Title: Interfascicular matrix of newborn versus fetal horse superficial digital flexor tendon

The interfascicular matrix of the horse superficial digital flexor tendon was laser-microdissected from newborns (full-term foetuses and foals that never bore weight) and from mid-to-late fetuses at 6–9 months of gestation. Because the newborns had not loaded their tendons, differences reflect late gestational development rather than weight-bearing.

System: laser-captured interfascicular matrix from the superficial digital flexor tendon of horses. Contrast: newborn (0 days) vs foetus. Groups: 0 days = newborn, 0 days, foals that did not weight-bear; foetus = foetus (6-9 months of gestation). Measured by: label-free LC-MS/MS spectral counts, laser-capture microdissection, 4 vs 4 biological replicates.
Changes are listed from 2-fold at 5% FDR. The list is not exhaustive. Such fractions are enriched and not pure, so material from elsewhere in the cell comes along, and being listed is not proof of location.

Of 561 proteins tested, 1 was higher and 1 lower in “0 days” than in “foetus”.

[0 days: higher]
COMP (Cartilage oligomeric matrix protein) [F6U3D3]: 8.3-fold.

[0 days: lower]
P4HB (Protein disulfide-isomerase) [A0A9L0RNA6]: 5.7-fold.

Cartilage oligomeric matrix protein, a collagen-binding glycoprotein abundant in mature tendon, is about eightfold higher at birth. Protein disulfide-isomerase, the beta subunit of collagen prolyl 4-hydroxylase and an endoplasmic reticulum folding enzyme, is lower, suggesting reduced collagen-synthesis machinery as the tissue matures.